**Formin like 2 (FMNL2), Gallus gallus**

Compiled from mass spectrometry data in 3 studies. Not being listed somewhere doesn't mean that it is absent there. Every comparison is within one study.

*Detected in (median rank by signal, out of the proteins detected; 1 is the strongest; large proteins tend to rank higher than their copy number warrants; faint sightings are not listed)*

* chondrogenic micromass culture — no. 1900 of 5900 (1 study)
* bursa of Fabricius (Gallus gallus with Reticuloendotheliosis virus) — no. 2600 of 5600 (1 study)
* brain — no. 3400 of 6300 (1 study)